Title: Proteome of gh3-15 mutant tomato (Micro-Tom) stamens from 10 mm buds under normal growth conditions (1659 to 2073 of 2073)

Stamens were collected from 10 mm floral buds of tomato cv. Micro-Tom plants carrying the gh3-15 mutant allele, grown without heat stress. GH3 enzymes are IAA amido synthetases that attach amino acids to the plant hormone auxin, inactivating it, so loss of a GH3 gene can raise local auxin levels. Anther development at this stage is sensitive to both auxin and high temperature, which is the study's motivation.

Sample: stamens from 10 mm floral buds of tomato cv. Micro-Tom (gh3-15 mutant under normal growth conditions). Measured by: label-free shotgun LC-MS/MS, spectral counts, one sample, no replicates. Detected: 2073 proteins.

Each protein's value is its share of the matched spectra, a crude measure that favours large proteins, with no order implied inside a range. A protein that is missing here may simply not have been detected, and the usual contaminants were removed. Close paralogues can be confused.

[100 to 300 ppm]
gene or accession	accession	protein
A0A3Q7E884	A0A3Q7E884	Methionine aminopeptidase 2
A0A3Q7E9G4	A0A3Q7E9G4	Poly [ADP-ribose] polymerase
A0A3Q7EDB7	A0A3Q7EDB7	Transcription factor Pur-alpha 1
A0A3Q7EIK7	A0A3Q7EIK7	Nucleolar GTP-binding protein 1
A0A3Q7EKG5	A0A3Q7EKG5	Fe2OG dioxygenase domain-containing protein
A0A3Q7EL06	A0A3Q7EL06	Uncharacterized protein
A0A3Q7EMG6	A0A3Q7EMG6	Bifunctional inhibitor/plant lipid transfer protein/seed storage helical domain-containing protein
A0A3Q7EMQ3	A0A3Q7EMQ3	Hydroxyproline-rich glycoprotein family protein
A0A3Q7ENI1	A0A3Q7ENI1	Pectinesterase inhibitor domain-containing protein
A0A3Q7ER36	A0A3Q7ER36	HMA domain-containing protein
A0A3Q7ERA2	A0A3Q7ERA2	Dicarboxylate transporter 2.1, chloroplastic
A0A3Q7ES60	A0A3Q7ES60	Uncharacterized protein
A0A3Q7ETP6	A0A3Q7ETP6	Actinidain
A0A3Q7EUI8	A0A3Q7EUI8	CCHC-type domain-containing protein
A0A3Q7EZB7	A0A3Q7EZB7	UDP-glucuronate decarboxylase
A0A3Q7F2I8	A0A3Q7F2I8	Uncharacterized protein
A0A3Q7F4A9	A0A3Q7F4A9	Aspergillus nuclease S1
A0A3Q7F828	A0A3Q7F828	Glutaredoxin domain-containing protein
A0A3Q7FA33	A0A3Q7FA33	Uncharacterized protein
A0A3Q7FAE2	A0A3Q7FAE2	peptidylprolyl isomerase
A0A3Q7FB52	A0A3Q7FB52	Auxin transport protein BIG
A0A3Q7FF93	A0A3Q7FF93	Uncharacterized protein
A0A3Q7FG90	A0A3Q7FG90	Protein SGT1 homolog
A0A3Q7FGC1	A0A3Q7FGC1	J domain-containing protein
A0A3Q7FHC0	A0A3Q7FHC0	Peptidase S8/S53 domain-containing protein
A0A3Q7FK90	A0A3Q7FK90	RNA helicase
A0A3Q7FKV6	A0A3Q7FKV6	Pectinesterase inhibitor domain-containing protein
A0A3Q7FL37	A0A3Q7FL37	L-ascorbate oxidase homolog
A0A3Q7FMM8	A0A3Q7FMM8	DUF7725 domain-containing protein
A0A3Q7FNE0	A0A3Q7FNE0	DEK-C domain-containing protein
A0A3Q7FNM9	A0A3Q7FNM9	Endoplasmic reticulum transmembrane protein
A0A3Q7FNU5	A0A3Q7FNU5	Protein mago nashi homolog
A0A3Q7FQ25	A0A3Q7FQ25	Phospholipase A1
A0A3Q7FQ28	A0A3Q7FQ28	Uncharacterized protein
A0A3Q7FQA1	A0A3Q7FQA1	WEB family protein, chloroplastic
A0A3Q7FRA5	A0A3Q7FRA5	Glyceraldehyde-3-phosphate dehydrogenase
A0A3Q7FSL1	A0A3Q7FSL1	Amidase domain-containing protein
A0A3Q7FSR6	A0A3Q7FSR6	Glutathione S-transferase 3, mitochondrial
A0A3Q7FTG5	A0A3Q7FTG5	Uncharacterized protein
A0A3Q7FTZ2	A0A3Q7FTZ2	RNA helicase
A0A3Q7FU06	A0A3Q7FU06	SURF1-like protein
A0A3Q7FU21	A0A3Q7FU21	Uncharacterized protein
A0A3Q7FVH0	A0A3Q7FVH0	Ubiquitin receptor RAD23
A0A3Q7FVV8	A0A3Q7FVV8	UBC core domain-containing protein
A0A3Q7FWL3	A0A3Q7FWL3	histidinol-phosphate transaminase
A0A3Q7FWS2	A0A3Q7FWS2	Cyclin N-terminal domain-containing protein
A0A3Q7FX15	A0A3Q7FX15	Splicing factor 3A subunit 1
A0A3Q7FYL2	A0A3Q7FYL2	AIPP2-like SPOC-like domain-containing protein
A0A3Q7FYQ5	A0A3Q7FYQ5	Mvd1 C-terminal domain-containing protein
A0A3Q7G0J8	A0A3Q7G0J8	Translocon-associated protein subunit beta
A0A3Q7G3X9	A0A3Q7G3X9	DNA/RNA-binding protein Alba-like domain-containing protein
A0A3Q7G4X8	A0A3Q7G4X8	Uncharacterized protein
A0A3Q7G503	A0A3Q7G503	RNA cytidine acetyltransferase
A0A3Q7G5J3	A0A3Q7G5J3	rhamnogalacturonan endolyase
A0A3Q7G5W3	A0A3Q7G5W3	C2 domain-containing protein
A0A3Q7G719	A0A3Q7G719	Ribosomal protein eL8/eL30/eS12/Gadd45 domain-containing protein
A0A3Q7G913	A0A3Q7G913	NADPH--cytochrome P450 reductase
A0A3Q7G9F2	A0A3Q7G9F2	K Homology domain-containing protein
A0A3Q7GAC0	A0A3Q7GAC0	Annexin
A0A3Q7GAT4	A0A3Q7GAT4	non-specific serine/threonine protein kinase
A0A3Q7GAY2	A0A3Q7GAY2	Maf-like protein
A0A3Q7GB54	A0A3Q7GB54	Calcium-binding EF hand family protein
A0A3Q7GBL5	A0A3Q7GBL5	Cysteine protease
A0A3Q7GBV2	A0A3Q7GBV2	Chalcone-flavonone isomerase family protein
A0A3Q7GBX5	A0A3Q7GBX5	Alkaline/neutral invertase
A0A3Q7GC79	A0A3Q7GC79	Uncharacterized protein
A0A3Q7GED7	A0A3Q7GED7	indole-3-glycerol-phosphate synthase
A0A3Q7GEV3	A0A3Q7GEV3	3-hydroxyisobutyryl-CoA hydrolase
A0A3Q7GFR5	A0A3Q7GFR5	DFDF domain-containing protein
A0A3Q7GFX8	A0A3Q7GFX8	Uncharacterized protein
A0A3Q7GH68	A0A3Q7GH68	Dienelactone hydrolase domain-containing protein
A0A3Q7GIR8	A0A3Q7GIR8	Uncharacterized protein
A0A3Q7GLD9	A0A3Q7GLD9	LIM zinc-binding domain-containing protein
A0A3Q7GR11	A0A3Q7GR11	Uncharacterized protein
A0A3Q7GVG2	A0A3Q7GVG2	PRA1 family protein
A0A3Q7H130	A0A3Q7H130	Transcription initiation factor TFIID subunit 15b
A0A3Q7H2P5	A0A3Q7H2P5	Cell wall hydroxyproline-rich glycoprotein
A0A3Q7H4U8	A0A3Q7H4U8	60S acidic ribosomal protein P3
A0A3Q7H696	A0A3Q7H696	GDP-L-fucose synthase
A0A3Q7H6X3	A0A3Q7H6X3	CpSecY
A0A3Q7HCZ4	A0A3Q7HCZ4	ABC1 atypical kinase-like domain-containing protein
A0A3Q7HEC9	A0A3Q7HEC9	DJ-1/PfpI domain-containing protein
A0A3Q7HFB7	A0A3Q7HFB7	RRM domain-containing protein
A0A3Q7HFK3	A0A3Q7HFK3	Uncharacterized protein
A0A3Q7HHC0	A0A3Q7HHC0	UspA domain-containing protein
A0A3Q7HHJ0	A0A3Q7HHJ0	Phytocyanin domain-containing protein
A0A3Q7HI29	A0A3Q7HI29	Microtubule-associated protein MAP65-1a
A0A3Q7HLC0	A0A3Q7HLC0	(S)-2-hydroxy-acid oxidase
A0A3Q7HLV7	A0A3Q7HLV7	MSP domain-containing protein
A0A3Q7HRT6	A0A3Q7HRT6	Knottin scorpion toxin-like domain-containing protein
A0A3Q7HS82	A0A3Q7HS82	protein-tyrosine-phosphatase
A0A3Q7HSH2	A0A3Q7HSH2	Longin domain-containing protein
A0A3Q7HVC4	A0A3Q7HVC4	NAC domain-containing protein
A0A3Q7HVF7	A0A3Q7HVF7	Large ribosomal subunit protein uL11c
A0A3Q7HVP1	A0A3Q7HVP1	APO domain-containing protein
A0A3Q7HW34	A0A3Q7HW34	Uncharacterized protein
A0A3Q7HW69	A0A3Q7HW69	ATP:AMP phosphotransferase
A0A3Q7HWC3	A0A3Q7HWC3	Xyloglucan endotransglucosylase/hydrolase
A0A3Q7HWX2	A0A3Q7HWX2	Cellulose synthase (UDP-forming)
A0A3Q7HXZ5	A0A3Q7HXZ5	PI31 proteasome regulator N-terminal domain-containing protein
A0A3Q7HY18	A0A3Q7HY18	C3H1-type domain-containing protein
A0A3Q7I041	A0A3Q7I041	Adenylosuccinate lyase
A0A3Q7I5J4	A0A3Q7I5J4	RRM domain-containing protein
A0A3Q7I5P6	A0A3Q7I5P6	Complex III subunit VI
A0A3Q7I6U8	A0A3Q7I6U8	BSD domain-containing protein
A0A3Q7I9N5	A0A3Q7I9N5	Ubiquitin-like domain-containing protein
A0A3Q7IAQ5	A0A3Q7IAQ5	folate gamma-glutamyl hydrolase
A0A3Q7IBM9	A0A3Q7IBM9	Sugar phosphate transporter domain-containing protein
A0A3Q7IFA5	A0A3Q7IFA5	CHCH domain-containing protein
A0A3Q7IJM3	A0A3Q7IJM3	SAC domain-containing protein
A0A3Q7IL47	A0A3Q7IL47	Splicing factor 3B subunit 1 domain-containing protein
A0A3Q7IMG0	A0A3Q7IMG0	4-hydroxy-tetrahydrodipicolinate synthase
A0A3Q7IN93	A0A3Q7IN93	3-hydroxyisobutyryl-CoA hydrolase
A0A3Q7INB0	A0A3Q7INB0	Mitochondrial ATP synthase 6 kDa subunit
A0A3Q7IP06	A0A3Q7IP06	phosphopyruvate hydratase
A0A3Q7IP12	A0A3Q7IP12	aspartate carbamoyltransferase
A0A3Q7IUK7	A0A3Q7IUK7	Patellin-3
A0A3Q7IYE0	A0A3Q7IYE0	Proteasome-associated protein ECM29 homolog
A0A3Q7IZM8	A0A3Q7IZM8	Suppressor of forked domain-containing protein
A0A3Q7J162	A0A3Q7J162	Uncharacterized protein
A0A3Q7J2K6	A0A3Q7J2K6	Phospholipase/carboxylesterase/thioesterase domain-containing protein
A0A3Q7J366	A0A3Q7J366	Maintenance of Photosystem II under High light 2 C-terminal domain-containing protein
A0A3Q7J5M9	A0A3Q7J5M9	FAS1 domain-containing protein
A0A3Q7J6E3	A0A3Q7J6E3	Conserved oligomeric Golgi complex subunit 5
A0A3Q7J836	A0A3Q7J836	NADH dehydrogenase [ubiquinone] 1 beta subcomplex subunit 10-B
A0A3Q7J9I3	A0A3Q7J9I3	GB1/RHD3-type G domain-containing protein
A0A3Q7JBZ8	A0A3Q7JBZ8	NmrA-like domain-containing protein
A0A3Q7JD82	A0A3Q7JD82	UBA domain-containing protein
A0A3Q7JHT7	A0A3Q7JHT7	5'-nucleotidase
A0A494G8P7	A0A494G8P7	L-arabinokinase
A0A7S9KJJ1	A0A7S9KJJ1	Small nuclear ribonucleoprotein Sm D1
ABCE1	A0A3Q7H7H5	ABC transporter E family member 1
ACA10	A0A3Q7H7X4	Calcium-transporting ATPase
ACAT2	A0A3Q7FY19	Uncharacterized protein
ACO4	P24157	1-aminocyclopropane-1-carboxylate oxidase 4
adh3a	Q41241	Alcohol dehydrogenase ADH
AS1	A0A3Q7GRS5	Asparagine synthetase [glutamine-hydrolyzing]
BI-GST/GPX	Q9SE30	Glutathione S-transferase
CaM2	A0A3Q7ILG0	Calmodulin 2
CAP10B	P27525	Chlorophyll a-b binding protein CP24 10B, chloroplastic
cathDInh	Q9LEG1	Cathepsin D Inhibitor
CER6	A0A3Q7F7R2	3-ketoacyl-CoA synthase
CIP3	Q2VY16	peptidylprolyl isomerase
cob	A0A290WL06	Cytochrome b
CrtR-b2	Q9S6Y0	beta-carotene 3-hydroxylase
CYN	A0A3Q7I962	Cyanate hydratase
ER68	Q9SWV9	RNA helicase
FBA4	A0A3Q7I3U9	Fructose-bisphosphate aldolase
Frk1	O04897	Fructokinase-2
G8Z285	G8Z285	Serine/threonine-protein phosphatase
GPS	Q1A746	Geranyl pyrophosphate synthase
K4CXC6	K4CXC6	Phytocyanin domain-containing protein
LeMKK2	Q66MH8	mitogen-activated protein kinase kinase
LOC101055529	G8Z278	Hop-interacting protein THI111
LOC101243872	A0A3Q7GIY8	ERAD-associated E3 ubiquitin-protein ligase component HRD3A
LOC101243891	A0A3Q7GJN6	Uncharacterized protein
LOC101243998	A0A3Q7GLU0	Phosphoglycerate mutase family protein
LOC101244348	A0A3Q7FID2	Uncharacterized protein
LOC101244368	A0A3Q7GBM3	HTH La-type RNA-binding domain-containing protein
LOC101244417	A0A3Q7ELK6	Alpha/beta hydrolase fold-3 domain-containing protein
LOC101244442	A0A3Q7F7H4	UBX domain-containing protein
LOC101244805	A0A3Q7EH12	GTP-binding protein SAR1A
LOC101244910	A0A3Q7J5D7	EF-hand domain-containing protein
LOC101244916	A0A3Q7IKY4	Nudix hydrolase domain-containing protein
LOC101245017	A0A3Q7ISH1	LysM domain-containing protein
LOC101245110	A0A3Q7EWM0	Coatomer subunit epsilon
LOC101245142	A0A3Q7FMX6	Membrane protein of ER body-like protein
LOC101245166	A0A3Q7GQG0	Ferredoxin
LOC101245249	A0A3Q7G7P4	40S ribosomal protein S21
LOC101245344	A0A3Q7FRW6	Band 7 domain-containing protein
LOC101245367	A0A3Q7GW91	Selenoprotein F
LOC101245584	A0A3Q7EJA4	Uncharacterized protein
LOC101245630	A0A3Q7FV18	Uncharacterized protein
LOC101245653	A0A3Q7HGT1	type I protein arginine methyltransferase
LOC101245749	A0A3Q7FWY8	EF-hand domain-containing protein
LOC101245773	A0A3Q7H5F5	Metaxin
LOC101245794	A0A3Q7I7E8	60S ribosomal protein L22
LOC101245881	A0A3Q7EH88	Serine/threonine-protein phosphatase
LOC101245903	A0A3Q7IQT6	Scaffold protein Nfu/NifU N-terminal domain-containing protein
LOC101245931	A0A3Q7JYT0	YTH domain-containing family protein
LOC101246254	A0A3Q7GSL9	Prefoldin subunit 2
LOC101246403	A0A3Q7FDK1	Clp R domain-containing protein
LOC101246470	A0A3Q7EJI3	Protein TRIGALACTOSYLDIACYLGLYCEROL 4, chloroplastic
LOC101246490	A0A3Q7IPI1	Uncharacterized protein
LOC101246863	A0A3Q7EJE4	Cellulose synthase
LOC101246938	A0A3Q7H7U1	Nucleoporin Nup133/Nup155-like N-terminal domain-containing protein
LOC101246961	A0A3Q7J2P9	Uncharacterized protein
LOC101246987	A0A3Q7JM86	Proline iminopeptidase
LOC101247011	A0A3Q7G5T0	alanine--glyoxylate transaminase
LOC101247305	A0A3Q7JCY9	Anthocyanin acyltransferase
LOC101247586	A0A3Q7J3W0	Charged multivesicular body protein 2a
LOC101247668	A0A3Q7ICL5	C2 domain-containing protein
LOC101247934	A0A3Q7HCJ1	ADP/ATP translocase
LOC101248086	A0A3Q7JYX1	Large ribosomal subunit protein uL6c
LOC101248302	A0A3Q7GRY8	40S ribosomal protein S26
LOC101248382	A0A3Q7G6I1	Cellulose synthase
LOC101248476	A0A3Q7G5Q7	Uncharacterized protein
LOC101248498	A0A3Q7HBT9	Ubiquinone biosynthesis protein
LOC101248549	A0A3Q7J3L2	Transmembrane 9 superfamily member
LOC101248684	A0A3Q7GR57	tRNA-binding domain-containing protein
LOC101248688	A0A3Q7HZ04	MPN domain-containing protein
LOC101248777	A0A3Q7GP67	ubiquitinyl hydrolase 1
LOC101248809	A0A3Q7ERD0	Gfo/Idh/MocA-like oxidoreductase N-terminal domain-containing protein
LOC101248823	A0A3Q7IF48	EF-hand domain-containing protein
LOC101248917	A0A3Q7ELD7	Eukaryotic translation initiation factor 4C
LOC101248921	A0A3Q7EQ44	non-specific serine/threonine protein kinase
LOC101249008	A0A3Q7I2E5	RING-type domain-containing protein
LOC101249096	A0A3Q7HXU8	Small ribosomal subunit protein mS29
LOC101249140	A0A3Q7IUI4	Knottins-like domain-containing protein
LOC101249284	A0A3Q7HGT6	DM2 domain-containing protein
LOC101249290	A0A3Q7HSH1	40S ribosomal protein S6
LOC101249460	A0A3Q7GKD8	Rho GDP-dissociation inhibitor 1
LOC101249479	A0A3Q7E7T6	60S acidic ribosomal protein P1
LOC101249542	A0A3Q7FZP1	Alpha-galactosidase
LOC101249693	A0A3Q7ILU1	Late embryogenesis abundant protein LEA-2 subgroup domain-containing protein
LOC101249699	A0A3Q7JJW7	Fe2OG dioxygenase domain-containing protein
LOC101249720	A0A3Q7FSD1	Vacuolar protein sorting-associated protein 29
LOC101249860	A0A3Q7EM33	AB hydrolase-1 domain-containing protein
LOC101250123	A0A3Q7HLD0	Probable quinone oxidoreductase
LOC101250165	A0A3Q7EQU5	Actin
LOC101250221	A0A3Q7HJ00	Cytochrome b-c1 complex subunit 8
LOC101250285	A0A3Q7FP78	Enoyl reductase (ER) domain-containing protein
LOC101250292	A0A494G9Z3	Tripeptidyl-peptidase 2
LOC101250454	A0A3Q7EQT7	ubiquitinyl hydrolase 1
LOC101250510	A0A3Q7HJ03	40S ribosomal protein S8
LOC101250511	A0A3Q7GR78	Uroporphyrinogen decarboxylase
LOC101250539	A0A3Q7EQZ3	Bifunctional inhibitor/plant lipid transfer protein/seed storage helical domain-containing protein
LOC101250798	K4BZG0	PH domain-containing protein
LOC101250931	A0A3Q7I9Q3	4-hydroxy-4-methyl-2-oxoglutarate aldolase
LOC101251012	A0A3Q7HHG3	Nucleoid-associated protein
LOC101251150	A0A3Q7IZY2	Uncharacterized protein
LOC101251163	A0A3Q7FM17	Exocyst complex component Sec10
LOC101251611	A0A3Q7HXK1	Arf-GAP domain-containing protein
LOC101251680	A0A3Q7GKX2	EF-hand domain-containing protein
LOC101251764	A0A3Q7GF42	Pantothenate kinase 2
LOC101251903	A0A3Q7H945	Adenylyl cyclase
LOC101251929	A0A3Q7EP13	Thioredoxin domain-containing protein
LOC101252107	A0A3Q7E988	C2H2-type domain-containing protein
LOC101252197	A0A3Q7I0H0	SNU114 homolog
LOC101252593	A0A3Q7H403	Ribosomal protein/NADH dehydrogenase domain-containing protein
LOC101252774	A0A3Q7G7V3	MHD domain-containing protein
LOC101253094	A0A3Q7GZW2	NAD-dependent epimerase/dehydratase domain-containing protein
LOC101253115	A0A3Q7HXU3	TOG domain-containing protein
LOC101253647	A0A3Q7F6D8	Isopropylmalate dehydrogenase-like domain-containing protein
LOC101253699	A0A3Q7I202	Mitochondrial import receptor subunit TOM7-1
LOC101253732	A0A3Q7FF75	LysM domain-containing protein
LOC101253829	A0A3Q7F2W9	Alpha-N-acetylglucosaminidase
LOC101253983	A0A3Q7GCA8	TMPIT-like protein
LOC101254164	K4DAG5	Neprosin PEP catalytic domain-containing protein
LOC101254260	A0A3Q7ITY0	Uncharacterized protein
LOC101254287	A0A3Q7FUU7	Serine aminopeptidase S33 domain-containing protein
LOC101254426	A0A3Q7I958	Glycoside hydrolase family 19 catalytic domain-containing protein
LOC101254436	A0A3Q7JFQ6	RRM domain-containing protein
LOC101254509	A0A3Q7HUH9	UDP-glucose 4-epimerase
LOC101254583	A0A3Q7FQU3	Clp R domain-containing protein
LOC101254852	A0A3Q7IJ34	Hexosyltransferase
LOC101254907	A0A3Q7GZF4	Profilin
LOC101254978	A0A3Q7J9H2	Snakin-1
LOC101255117	A0A3Q7HAN1	Uncharacterized protein
LOC101255157	A0A3Q7F8E6	Uncharacterized protein
LOC101255180	A0A3Q7JC72	Uncharacterized protein
LOC101255245	A0A3Q7ENU3	Uncharacterized protein
LOC101255295	A0A3Q7GEI3	Large ribosomal subunit protein uL15/eL18 domain-containing protein
LOC101255304	A0A3Q7GWS6	CNNM transmembrane domain-containing protein
LOC101255430	A0A3Q7I400	Miro domain-containing protein
LOC101255644	A0A3Q7FBW7	Steroid nuclear receptor, ligand-binding
LOC101255649	A0A3Q7IP09	ubiquitinyl hydrolase 1
LOC101255745	A0A3Q7IIC6	Ethanolamine-phosphate cytidylyltransferase
LOC101255787	A0A3Q7G5J6	Uncharacterized protein
LOC101255809	A0A3Q7HCR0	60S ribosomal protein L27
LOC101255812	A0A3Q7HFX0	FAS1 domain-containing protein
LOC101255849	A0A3Q7IQ98	Uncharacterized protein
LOC101256014	A0A3Q7HCD4	FAS1 domain-containing protein
LOC101256043	A0A3Q7IFL7	ATP-dependent Clp protease proteolytic subunit
LOC101256070	A0A3Q7FJW3	Transmembrane protein 33 homolog
LOC101256157	A0A3Q7FVA6	Glycosyltransferase
LOC101256330	A0A3Q7EVT9	Uncharacterized protein
LOC101256428	A0A3Q7EUE8	Nucleoside phosphorylase domain-containing protein
LOC101256669	A0A3Q7FYW1	Large ribosomal subunit protein uL10c
LOC101256748	A0A3Q7FFF4	Dolichyl-diphosphooligosaccharide--protein glycosyltransferase subunit 3B
LOC101257039	A0A3Q7EZ40	Neoxanthin synthase
LOC101257045	A0A3Q7J5D9	EF-hand domain-containing protein
LOC101257054	A0A3Q7FWB8	25.3 kDa vesicle transport protein
LOC101257189	A0A3Q7HC01	Tr-type G domain-containing protein
LOC101257228	A0A3Q7FZA3	Peroxidase
LOC101257363	A0A3Q7G6P4	Uncharacterized protein
LOC101257377	A0A3Q7HCX5	4-hydroxyphenylpyruvate dioxygenase
LOC101257571	A0A3Q7H3V9	Hydrolase family protein / HAD-superfamily protein
LOC101257793	A0A3Q7EBE5	60S acidic ribosomal protein P1
LOC101257841	A0A3Q7JAB8	40S ribosomal protein S12
LOC101257903	A0A3Q7I9D6	RRM domain-containing protein
LOC101257906	A0A3Q7IDN2	Pectin acetylesterase
LOC101258169	A0A3Q7HAK8	Calponin-homology (CH) domain-containing protein
LOC101258282	A0A3Q7IBU5	Ubiquitin-like domain-containing protein
LOC101258620	A0A3Q7IZG8	Ribosomal protein
LOC101258623	A0A3Q7FET9	acylaminoacyl-peptidase
LOC101258783	A0A3Q7EKH0	Methyltransferase
LOC101258871	A0A3Q7H5E0	Small ribosomal subunit protein mS23
LOC101258913	A0A3Q7FR75	Internal alternative NAD(P)H-ubiquinone oxidoreductase A1, mitochondrial
LOC101259103	A0A3Q7IPR4	RRM domain-containing protein
LOC101259118	A0A3Q7IZ96	Ferredoxin
LOC101259649	A0A3Q7HC92	Seed biotin-containing protein SBP65
LOC101259703	A0A3Q7F0Z5	HIT domain-containing protein
LOC101259757	A0A3Q7H4H6	Thylakoid soluble phosphoprotein
LOC101259874	A0A3Q7HZU0	Peptidase S26 domain-containing protein
LOC101259966	A0A3Q7ER86	Uncharacterized protein
LOC101260383	A0A3Q7FFC9	SEC7 domain-containing protein
LOC101260607	A0A3Q7J1C7	Lipocalin/cytosolic fatty-acid binding domain-containing protein
LOC101260655	A0A3Q7H4H4	Protein groES
LOC101260768	A0A3Q7EN28	Signal peptidase complex subunit 3
LOC101260909	A0A3Q7J882	Actin-related protein 4
LOC101260982	A0A3Q7IM97	Small ribosomal subunit protein bS18c
LOC101261241	A0A3Q7HTT9	glycerophosphodiester phosphodiesterase
LOC101261339	A0A3Q7I0P8	Purple acid phosphatase
LOC101261539	A0A3Q7IID5	Cellulose synthase
LOC101261728	A0A3Q7HF41	Uncharacterized protein
LOC101261753	A0A3Q7IBX6	Mitochondrial adenine nucleotide transporter ADNT1
LOC101261972	A0A3Q7IIH1	mannan endo-1,4-beta-mannosidase
LOC101261989	A0A3Q7JRU9	Profilin
LOC101262042	A0A3Q7I3M8	DOMON domain-containing protein
LOC101262173	A0A3Q7F0V0	UDP-N-acetylglucosamine pyrophosphorylase
LOC101262195	A0A3Q7FWW8	Conserved oligomeric Golgi complex subunit 1
LOC101262297	A0A3Q7JCM5	60S ribosomal protein L13
LOC101262362	A0A3Q7ESL4	Thioredoxin domain-containing protein
LOC101262544	A0A3Q7HNI8	ER membrane protein complex subunit 7 beta-sandwich domain-containing protein
LOC101262595	A0A3Q7G4Q1	RuvB-like helicase
LOC101262659	A0A3Q7EI96	Uncharacterized protein
LOC101262726	A0A3Q7GRM8	PX domain-containing protein
LOC101262807	A0A3Q7GV52	VHS domain-containing protein
LOC101262841	A0A3Q7EUP2	C3H1-type domain-containing protein
LOC101262875	B1N662	Mitochondrial carrier protein
LOC101262891	A0A3Q7J2E5	Signal peptidase complex catalytic subunit SEC11
LOC101263124	A0A3Q7GZ74	ATP synthase subunit b', chloroplastic
LOC101263151	A0A3Q7I2U8	sterol 3beta-glucosyltransferase
LOC101263378	A0A3Q7FCT5	Methyltransferase
LOC101263498	A0A3Q7FMV9	Importin N-terminal domain-containing protein
LOC101263561	A0A3Q7FYH6	Protein-lysine N-methyltransferase LOC101263561
LOC101263613	A0A3Q7GLZ3	Uncharacterized protein
LOC101263654	A0A3Q7INI7	Translin
LOC101263732	A0A3Q7HIP8	Photosystem I reaction center subunit V, chloroplastic
LOC101263738	A0A3Q7HMZ6	Ferrochelatase
LOC101263849	A0A3Q7I8W8	CBM20 domain-containing protein
LOC101264006	A0A3Q7GDJ1	Oligosaccharyltransferase complex subunit
LOC101264109	A0A3Q7FSA0	ribulose-phosphate 3-epimerase
LOC101264129	A0A3Q7GU95	Peptidase M20 dimerisation domain-containing protein
LOC101264237	K4CLT6	Peptidase A1 domain-containing protein
LOC101264277	A0A3Q7INH3	U6 snRNA-associated Sm-like protein LSm3
LOC101264402	A0A3Q7JR06	Pectin acetylesterase
LOC101264422	A0A3Q7GDN7	adenylate kinase
LOC101264560	A0A3Q7ESY1	DNA polymerase V
LOC101264562	A0A3Q7IDE9	Lon protease homolog, mitochondrial
LOC101264609	A0A3Q7GKK1	Photosystem I reaction center subunit VI
LOC101264646	A0A3Q7HCX0	AMP-dependent synthetase/ligase domain-containing protein
LOC101264756	A0A3Q7EGP8	Acyl carrier protein
LOC101264892	A0A3Q7FF20	RRM domain-containing protein
LOC101265146	A0A3Q7HBP7	ferroxidase
LOC101265249	A0A3Q7H287	Photosystem I reaction center subunit XI, chloroplastic
LOC101265261	A0A3Q7HKE6	Protein MEMO1
LOC101265332	A0A3Q7GCB8	Protein SPIRAL1-like 1
LOC101265454	A0A3Q7H7X2	non-specific serine/threonine protein kinase
LOC101265689	A0A3Q7JFH7	60S ribosomal protein L21
LOC101265818	A0A3Q7G3Q5	ubiquitinyl hydrolase 1
LOC101265944	A0A3Q7HJI6	Prefoldin subunit 6
LOC101266253	A0A3Q7HZM8	PRA1 family protein
LOC101266344	A0A3Q7H6L5	ADP-ribosylation factor 1
LOC101266399	A0A3Q7FJL7	40S ribosomal protein S18
LOC101266487	A0A3Q7JSG3	Nucleoid-associated protein
LOC101266742	A0A3Q7HJJ7	Proteasome subunit alpha type
LOC101266754	A0A3Q7EHP5	SMP-30/Gluconolactonase/LRE-like region domain-containing protein
LOC101266760	A0A3Q7EL82	cAMP-regulated phosphoprotein 19-related protein
LOC101266989	A0A3Q7IRZ0	Tudor domain-containing protein
LOC101267153	A0A3Q7HXG9	Uncharacterized protein
LOC101267314	A0A3Q7GLS4	Leucine-rich repeat-containing N-terminal plant-type domain-containing protein
LOC101267327	A0A3Q7I9T5	alpha,alpha-trehalose-phosphate synthase (UDP-forming)
LOC101267604	A0A3Q7GFN0	Purple acid phosphatase
LOC101267622	A0A3Q7HG52	RRM domain-containing protein
LOC101267627	A0A3Q7HJM3	Calcyclin-binding protein
LOC101267919	A0A3Q7HRB1	ATP-dependent Clp protease proteolytic subunit
LOC101268011	A0A3Q7HG37	Enhancer of mRNA-decapping protein 4 WD40 repeat region domain-containing protein
LOC101268074	A0A3Q7J8N7	H/ACA ribonucleoprotein complex subunit 2
LOC101268078	A0A3Q7G9R5	Molybdate-anion transporter
LOC101268141	A0A3Q7EL39	ADF-H domain-containing protein
LOC101268336	A0A3Q7FAK2	Ferredoxin-thioredoxin reductase catalytic chain, chloroplastic
LOC101268418	A0A3Q7EAH8	Pre-mRNA cleavage factor Im 25 kDa subunit
LOC101268521	A0A3Q7ETG7	Protein RER1
LOC101268572	A0A3Q7GG77	REF/SRPP-like protein
LOC101268580	A0A3Q7GZ10	Large ribosomal subunit protein uL15/eL18 domain-containing protein
LOC101268712	A0A3Q7IT88	J domain-containing protein
LOC101268761	A0A3Q7HCK4	Uncharacterized protein
LOC104645468	A0A3Q7ESP8	Uncharacterized protein
LOC543830	Q8VWR0	Profilin
MBF1	Q152U7	Multiprotein bridging factor 1c
MCA1	K4CWY6	Metacaspase
MPK1	Q84MI6	Mitogen-activated protein kinase
O22478	O22478	Importin subunit alpha
p34	A0A3Q7GMD9	Annexin
petB	Q2MI71	Cytochrome b6
pGlcT1	K4BBC4	Plastidic glucose transporter 1
PME2.1	P09607	Pectinesterase 2.1
Q08451	Q08451	Probable aquaporin PIP-type pTOM75
RBCS1	P08706	Ribulose bisphosphate carboxylase small subunit, chloroplastic 1
RBM8	K4C7H6	RNA-binding protein 8A
rem-1	Q9XEX8	Remorin 1
rps1	A0A290WKX4	Ribosomal protein S1
rps11	Q2MI68	Small ribosomal subunit protein uS11c
SAHH	Q9SWF5	Adenosylhomocysteinase
SBT2	P93205	SBT2 protein
SEND33	Q43517	Ferredoxin-1, chloroplastic
st3	Q9LEG2	Putative sugar transporter
TGAS118	B1N678	Defensin protein
TIV1	P29000	Acid beta-fructofuranosidase
Tom52	A0A3Q7ILI4	Actin
Ubc13-2	K4CXQ6	E2 ubiquitin-conjugating enzyme
WHY1	A0A3Q7GDE7	DNA-binding protein WHY1
ZDS	Q9SE20	Zeta-carotene desaturase, chloroplastic/chromoplastic